== Bifunctional protein GlmU (glmU) in Helicobacter pylori [Q9ZLF6] ==

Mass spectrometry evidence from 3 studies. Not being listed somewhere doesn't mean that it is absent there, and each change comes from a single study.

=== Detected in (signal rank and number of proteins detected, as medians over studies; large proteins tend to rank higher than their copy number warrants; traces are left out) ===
  cultured cells [no. 580 of 1100 (3 studies, 550 to 1000)]

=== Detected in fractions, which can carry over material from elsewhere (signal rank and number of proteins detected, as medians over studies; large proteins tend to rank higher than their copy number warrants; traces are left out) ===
  cultured cells, shaving supernatant [no. 230 of 800 (1 study)]

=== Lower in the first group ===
  trypsin shaving vs no trypsin, 10 min, unfixed cells [shaving supernatant of live Helicobacter pylori strain J99 cells]: 1.8× (n=4)
  trypsin shaving vs no trypsin, 20 min, unfixed cells [shaving supernatant of live Helicobacter pylori strain J99 cells]: 2.2× (n=4)
  trypsin shaving vs no trypsin, 30 min, unfixed cells [shaving supernatant of live Helicobacter pylori strain J99 cells]: 1.8× (n=4)